# Mitotic spindle organizing protein 2B (A0A0D9RWH4), Chlorocebus sabaeus

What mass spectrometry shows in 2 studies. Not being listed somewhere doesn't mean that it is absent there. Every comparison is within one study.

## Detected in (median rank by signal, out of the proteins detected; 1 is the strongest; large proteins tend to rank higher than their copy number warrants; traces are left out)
- Vero E6 cells: rank 3000 of 6100 (1 study)
- Vero E6 cells (Chlorocebus sabaeus with Severe acute respiratory syndrome coronavirus 2): rank 3200 of 6100 (1 study)
- COS-7 cells: rank 4700 of 7900 (1 study)